## PF3D7_1427600 (Magnesium transporter), Plasmodium falciparum

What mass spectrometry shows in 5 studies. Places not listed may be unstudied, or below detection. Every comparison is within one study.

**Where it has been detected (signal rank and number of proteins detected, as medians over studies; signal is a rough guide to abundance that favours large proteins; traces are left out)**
  gametocytes [#1200 of 4300 (1 study)]
  cultured cells [#2100 of 3900 (2 studies, 1800 to 2400)]
  asexual blood stage (Plasmodium falciparum with Homo sapiens) [#4000 of 5900 (1 study)]

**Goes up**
  GID2 knockout vs wild type [Plasmodium falciparum parasites in cultured human red blood cells, whole cell lysate]: 1.7-fold (n=5)

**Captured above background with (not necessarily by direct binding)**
  rapalog vs no rapalog (C-terminal miniTurbo) [streptavidin pull-downs from asynchronous blood-stage Plasmodium falciparum parasites with endogenously tagged AP4 mu subunit and C-terminally fused miniTurbo]: 2.1-fold (n=2)
  rapalog vs no rapalog (N-terminal miniTurbo) [streptavidin pull-downs from asynchronous blood-stage Plasmodium falciparum parasites with endogenously tagged AP4 mu subunit and N-terminally fused miniTurbo]: 2.5-fold (n=2)
  PhIL1-BirA-GFP with biotin vs wild-type 3D7 with biotin [streptavidin pull-downs from Plasmodium falciparum PfPhIL1-BirA-GFP blood-stage parasites vs streptavidin pull-downs from Plasmodium falciparum 3D7 blood-stage parasites]: 3.5-fold (n=2)